## LSM2 (LSM complex subunit LSM2) in Saccharomyces cerevisiae

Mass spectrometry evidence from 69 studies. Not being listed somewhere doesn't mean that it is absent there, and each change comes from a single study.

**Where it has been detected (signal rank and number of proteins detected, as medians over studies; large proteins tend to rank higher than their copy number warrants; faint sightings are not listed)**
• cultured cells  #1400 of 3300 (62 studies, middle half 1100 to 1700)
• meiotic cells  #1500 of 2600 (1 study)

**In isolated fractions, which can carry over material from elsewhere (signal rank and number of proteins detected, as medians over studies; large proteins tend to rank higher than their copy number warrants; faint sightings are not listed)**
• cultured cells, 12,000 g pellet  #660 of 3600 (1 study)
• cultured cells, 6,000 g pellet  #720 of 4000 (1 study)
• cultured cells, 1,000 g pellet  #720 of 3900 (1 study)
• cultured cells, 3,000 g pellet  #790 of 3900 (1 study)
• cultured cells, 24,000 g pellet  #780 of 3400 (1 study)
• cultured cells, 78,000 g pellet  #770 of 2800 (1 study)

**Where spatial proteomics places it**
• cytosol  yeast cells
• nucleus  yeast cells

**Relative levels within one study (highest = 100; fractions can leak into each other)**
• fractions of cultured cells: 1,000 g pellet 100, 6,000 g pellet 96, 3,000 g pellet 96, 12,000 g pellet 79, down to cytosol 26

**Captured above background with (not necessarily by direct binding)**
• TAP-tag purifications from Saccharomyces cerevisiae cells vs total protein extract of Saccharomyces cerevisiae cells; Dhh1-TAP pull-down vs total extract: 5100× (n=3)
• TAP-tag purifications from Saccharomyces cerevisiae cells vs total protein extract of Saccharomyces cerevisiae cells; Lsm1-TAP pull-down vs total extract: 8200× (n=3)
• TAP-tag purifications from Saccharomyces cerevisiae cells vs total protein extract of Saccharomyces cerevisiae cells; Lsm7-TAP pull-down vs total extract: 6900× (n=3)
• TAP-tag purifications from Saccharomyces cerevisiae cells vs total protein extract of Saccharomyces cerevisiae cells; Pat1-TAP pull-down vs total extract: 2600× (n=3)
• Saccharomyces cerevisiae eIF2A-TAP strain with catalytic-dead Xrn1 (D206A), grown in YPGlu medium; eIF2A-TAP pull-down vs total lysate input: 5.3× (n=6)
• Xrn1-TAP affinity purifications from Saccharomyces cerevisiae (BY4741 background) vs total cell extracts of Saccharomyces cerevisiae Xrn1-TAP strain (BY4741 background); Xrn1-TAP eluate vs total cell extract, post-diauxic shift: quantified only in Xrn1-TAP eluate (n=3)
• anti-FLAG pull-downs from Saccharomyces cerevisiae cells; FLAG-tagged Jlp2 pull-down vs HA-tagged Jlp2 control: 8.6× (n=4)